Sus scrofa HDDC2 (HD domain containing 2)

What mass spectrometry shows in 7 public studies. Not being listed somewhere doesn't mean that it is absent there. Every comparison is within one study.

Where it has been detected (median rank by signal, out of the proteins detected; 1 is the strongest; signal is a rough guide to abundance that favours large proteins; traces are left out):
• sperm	#230 of 1800 (1 study)
• sperm	#520 of 1700 (1 study)
• longissimus dorsi muscle	#2100 of 5100 (1 study)
• heart left ventricle	#2000 of 3500 (1 study)
• pancreatic ductal organoids	#3900 of 8300 (1 study)
• pancreas	#3700 of 6900 (1 study)
• endometrium	#3600 of 5100 (1 study)

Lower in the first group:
• longissimus dorsi muscle of large-body Lijiang pigs; 6 months vs 0 months old, large-body Lijiang pigs: 2.1× (n=3)
• longissimus dorsi muscle of small-body Lijiang pigs; 6 months vs 0 months old, small-body Lijiang pigs: 1.7× (n=3)